SYNCRIP (Synaptotagmin binding cytoplasmic RNA interacting protein) in Canis lupus

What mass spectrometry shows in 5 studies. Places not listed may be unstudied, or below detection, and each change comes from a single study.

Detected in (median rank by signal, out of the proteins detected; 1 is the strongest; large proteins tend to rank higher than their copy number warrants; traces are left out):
- endothelial colony-forming cells | #440 of 7200 (1 study)
- mammary tumor | #390 of 2000 (1 study)

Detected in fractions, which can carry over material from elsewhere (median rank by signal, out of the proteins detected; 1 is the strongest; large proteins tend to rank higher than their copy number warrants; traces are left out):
- dog uterine stromal cells, extracellular vesicles | #330 of 2200 (1 study)
- jejunum, mucus | #540 of 3500 (1 study)
- duodenum, mucus | #560 of 3300 (1 study)
- distal colon, mucus | #630 of 3600 (1 study)
- ileum, mucus | #690 of 3100 (1 study)
- cecum, mucus | #670 of 2700 (1 study)
- proximal colon, mucus | #860 of 3200 (1 study)

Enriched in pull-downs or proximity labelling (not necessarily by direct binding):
- Pals1-APEX2-EGFP with H2O2 (0 min) vs no-peroxide control, in streptavidin pull-downs of APEX2 proximity-labelled proteins from MDCK-II cells: 18× (n=3)